# BDP1-GFP interaction partners in Plasmodium falciparum blood-stage nuclear extract

Bromodomain protein 1 (BDP1, PF3D7_1033700) binds acetylated lysines on histone tails. It was endogenously GFP-tagged in P. falciparum 3D7 and pulled down on GFP-trap beads from native nuclear extract of mixed-stage asexual blood-stage parasites. Control pull-downs used GFP-trap beads on extract from parasites lacking a GFP-tagged protein.

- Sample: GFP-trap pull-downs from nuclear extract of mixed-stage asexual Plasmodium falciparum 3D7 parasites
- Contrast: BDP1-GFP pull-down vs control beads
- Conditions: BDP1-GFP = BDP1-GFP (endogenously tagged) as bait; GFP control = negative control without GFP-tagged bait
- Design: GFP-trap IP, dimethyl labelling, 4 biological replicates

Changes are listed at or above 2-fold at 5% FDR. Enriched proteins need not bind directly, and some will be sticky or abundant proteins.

Of 442 proteins tested, 86 were enriched.

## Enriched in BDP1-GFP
Bromodomain protein 1 (PF3D7_1033700): 290-fold, 4/4 agree, q=0.01; Uncharacterized protein (PF3D7_1124300): 100-fold, 4/4 agree, q=0.01; Bromodomain protein 2, putative (PF3D7_1212900): 39-fold, 4/4 agree, q=0.02; Chromodomain-helicase-DNA-binding protein 1 homolog, putative (PF3D7_1023900): 16-fold, 4/4 agree, q=0.01; AP2 domain transcription factor AP2-I (PF3D7_1007700): 12-fold, 4/4 agree, q=0.01; SANT domain-containing protein (PF3D7_1225200): 11-fold, 4/4 agree, q=0.03; Bromodomain protein, putative (PF3D7_1475600): 11-fold, 4/4 agree, q=0.01; Enhancer of polycomb-like protein (PF3D7_1316900): 8.4-fold, 4/4 agree, q=0.01; PF3D7_1128000: 7.7-fold, 4/4 agree, q=0.04; Actin-like protein, putative (PF3D7_0505200): 7.3-fold, 4/4 agree, q=0.02; T-complex protein 1 subunit zeta (PF3D7_0608700): 6.7-fold, 2/2 agree, q=0.03; Histone H2A (PF3D7_0320900): 6.7-fold, 4/4 agree, q=0.01; BCNT-C domain-containing protein (PF3D7_0505600): 6.5-fold, 4/4 agree, q=0.02; Uncharacterized protein (PF3D7_1329600): 6.5-fold, 4/4 agree, q=0.03; Actin-2 (ACT2): 5.8-fold, 4/4 agree, q=0.03; Protein HGH1 N-terminal domain-containing protein (PF3D7_1425900): 5.8-fold, 3/3 agree, q=0.02; Splicing factor 3B subunit 3, putative (PF3D7_1234800): 5.5-fold, 4/4 agree, q=0.02; Negative elongation factor A, putative (PF3D7_0713800): 5.3-fold, 3/3 agree, q=0.02; Uncharacterized protein (PF3D7_0407700): 5.3-fold, 4/4 agree, q=0.03; Inhibitor of growth protein N-terminal histone-binding domain-containing protein (PF3D7_1017600): 5.3-fold, 3/3 agree, q=0.04; Bromodomain protein, putative (PF3D7_1234100): 4.9-fold, 4/4 agree, q=0.02; Protein PF3D7_1417600 (PF14_0175): 4.9-fold, 4/4 agree, q=0.02; Transcription factor with AP2 domain(S) (PF3D7_0212100): 4.9-fold, 4/4 agree, q=0.02; RuvB-like helicase (PF3D7_1362200): 4.9-fold, 4/4 agree, q=0.02; Histone acetyltransferase (PF3D7_1118600): 4.8-fold, 4/4 agree, q=0.02; Uncharacterized protein (PF3D7_1238500): 4.7-fold, 2/2 agree, q=0.05; Nucleoporin NUP116/NSP116, putative (PF3D7_1473700): 4.6-fold, 4/4 agree, q=0.02; Actin-1 (ACT1): 4.6-fold, 4/4 agree, q=0.02.
KS1 protein (PF3D7_1441100): 4.6-fold, 2/2 agree, q=0.04; Nucleosome assembly protein (PF3D7_0919000): 4.5-fold, 4/4 agree, q=0.02; Histone H2B (PF3D7_0714000): 4.5-fold, 4/4 agree, q=0.02; histone acetyltransferase (PF3D7_0823300): 4.4-fold, 4/4 agree, q=0.02; 60 kDa chaperonin (PF3D7_1232100): 4.4-fold, 4/4 agree, q=0.02; Uncharacterized protein (PF3D7_1469800): 4.4-fold, 4/4 agree, q=0.02; Splicing factor subunit (PF3D7_1355800): 4.3-fold, 4/4 agree, q=0.02; High mobility group protein B3, putative (PF3D7_1205800): 4.2-fold, 4/4 agree, q=0.03; Probable ATP-dependent helicase PF08_0048 (PF08_0048): 4.2-fold, 4/4 agree, q=0.02; RuvB-like helicase (PF3D7_1106000): 4.1-fold, 4/4 agree, q=0.02; AP2 domain transcription factor AP2-EXP (PF3D7_1466400): 4.1-fold, 4/4 agree, q=0.02; Peptidyl-prolyl cis-trans isomerase (PF3D7_0803000): 4.1-fold, 2/2 agree, q=0.04; coproporphyrinogen oxidase (PF3D7_1142400): 4.1-fold, 2/2 agree, q=0.05; Uncharacterized protein (PF3D7_0724700): 4.1-fold, 4/4 agree, q=0.04; Heterochromatin protein 1 (PF3D7_1220900): 4-fold, 4/4 agree, q=0.02; Uncharacterized protein (PF3D7_0526800): 4-fold, 4/4 agree, q=0.03; WD repeat-containing protein, putative (PF3D7_1138800): 3.9-fold, 4/4 agree, q=0.02; Uncharacterized protein (PF3D7_0306100): 3.7-fold, 4/4 agree, q=0.02; Uncharacterized protein (PF3D7_0824800): 3.7-fold, 4/4 agree, q=0.03; Zinc finger protein, putative (PF3D7_1008100): 3.7-fold, 4/4 agree, q=0.02; YL1 nuclear protein, putative (PF3D7_1464000): 3.6-fold, 4/4 agree, q=0.02; Actin-like protein, putative (PF3D7_1103600): 3.6-fold, 4/4 agree, q=0.02; Transcriptional coactivator ADA2 (PF3D7_1014600): 3.5-fold, 4/4 agree, q=0.03; non-specific serine/threonine protein kinase (PF3D7_1108400): 3.5-fold, 4/4 agree, q=0.02; Uncharacterized protein (PF3D7_1019700): 3.5-fold, 4/4 agree, q=0.02; Serine/threonine protein kinase, putative (PF3D7_1356800): 3.4-fold, 4/4 agree, q=0.02; Uncharacterized protein (PF3D7_1248700): 3.4-fold, 4/4 agree, q=0.02; Heat shock protein DNAJ homologue Pfj4 (PF3D7_1211400): 3.4-fold, 4/4 agree, q=0.02.
Uncharacterized protein (PF3D7_0514900): 3.3-fold, 4/4 agree, q=0.02; Importin-7, putative (PF3D7_0706000): 3.3-fold, 3/3 agree, q=0.03; Rad21/Rec8-like protein N-terminal domain-containing protein (PF3D7_1440100): 3.3-fold, 3/3 agree, q=0.03; Uncharacterized protein (PF3D7_1460500): 3.2-fold, 4/4 agree, q=0.03; Heat shock 70 kDa protein (P11144): 3.2-fold, 4/4 agree, q=0.02; HSP40, subfamily A (PF3D7_1437900): 3.2-fold, 4/4 agree, q=0.02; Peptidyl-prolyl cis-trans isomerase FKBP35 (FKBP35): 3.2-fold, 4/4 agree, q=0.02; histone deacetylase (PF3D7_1472200): 3.1-fold, 4/4 agree, q=0.02; Uncharacterized protein (PF3D7_1251800): 3.1-fold, 4/4 agree, q=0.03; Uncharacterized protein MAL13P1.304 (MAL13P1.304): 3.1-fold, 4/4 agree, q=0.03; Eukaryotic translation initiation factor 4E (PF3D7_0315100): 3-fold, 4/4 agree, q=0.02; Mannose-6-phosphate isomerase, putative (PF3D7_0801800): 3-fold, 4/4 agree, q=0.02; Transcription initiation factor TFIID subunit 10, putative (PF3D7_0522200): 2.9-fold, 4/4 agree, q=0.02; DNA-directed RNA polymerase subunit beta (PF3D7_0215700): 2.9-fold, 4/4 agree, q=0.04; AP2 domain transcription factor (PF3D7_0604100): 2.8-fold, 4/4 agree, q=0.03; ADP/ATP translocase (PF3D7_1037300): 2.8-fold, 4/4 agree, q=0.02; AP2 domain transcription factor AP2-O5, putative (PF3D7_1449500): 2.8-fold, 4/4 agree, q=0.03; Chromatin remodeling protein (PF3D7_1104200): 2.6-fold, 4/4 agree, q=0.03; Transcription elongation factor SPT6, putative (PF3D7_1406200): 2.6-fold, 4/4 agree, q=0.03; DNA-directed RNA polymerases I, II, and III subunit RPABC1, putative (PF3D7_1364800): 2.6-fold, 4/4 agree, q=0.03; 14-3-3 protein I (14-3-3I): 2.6-fold, 4/4 agree, q=0.03; Protein phosphatase PPM11, putative (PF3D7_1208900): 2.5-fold, 4/4 agree, q=0.03; Uncharacterized protein (PF3D7_0611800): 2.4-fold, 3/3 agree, q=0.04; Cytoadherence linked asexual protein 9 (PF3D7_0935800): 2.4-fold, 4/4 agree, q=0.03; DNA-directed RNA polymerase subunit (PF3D7_0318200): 2.3-fold, 4/4 agree, q=0.04; DnaJ protein, putative (PF3D7_0629200): 2.2-fold, 4/4 agree, q=0.03; AP2 domain transcription factor, putative (PF3D7_1239200): 2.2-fold, 4/4 agree, q=0.04; WD repeat-containing protein, putative (PF3D7_1228800): 2.2-fold, 4/4 agree, q=0.05.
FACT complex subunit SSRP1 (PF3D7_1441400): 2.1-fold, 4/4 agree, q=0.03; Histone H3 (PF3D7_0610400): 2.1-fold, 4/4 agree, q=0.03.

BDP1 is the strongest hit, followed by the uncharacterised PF3D7_1124300 and BDP2, a core trio recruited to acetylated histone peptides. CHD1, AP2-I, the SANT-domain protein PF3D7_1225200 and bromodomain protein PF3D7_1475600 also co-purify, as do NuA4-like components (Enhancer of polycomb, an ING-domain protein, histone acetyltransferase PF3D7_1118600). The four replicates are two label-swapped technical pairs from two independent nuclear extracts.